== Cricetulus griseus SARS1 Serine--tRNA ligase, cytoplasmic ==

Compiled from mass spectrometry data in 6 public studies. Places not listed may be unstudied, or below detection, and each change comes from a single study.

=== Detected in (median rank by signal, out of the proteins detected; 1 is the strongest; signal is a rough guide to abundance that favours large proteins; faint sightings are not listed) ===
V79 cells [#150 of 2200 (1 study)]
CHO-K1 cells [#350 of 4400 (3 studies, 260 to 500)]
CHO-K1GS cells [#1500 of 4700 (1 study)]

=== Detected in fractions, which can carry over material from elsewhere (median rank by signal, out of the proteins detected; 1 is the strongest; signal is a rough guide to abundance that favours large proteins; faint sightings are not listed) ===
CHO cells, culture medium [#290 of 1400 (1 study)]
CHO cells, subcellular fractions pooled [#690 of 4600 (1 study)]

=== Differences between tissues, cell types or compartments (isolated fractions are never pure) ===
Cricetulus griseus CHO-K1 cells; small extracellular vesicles vs soluble host cell protein, late death phase: quantified only in EV late death (n=2)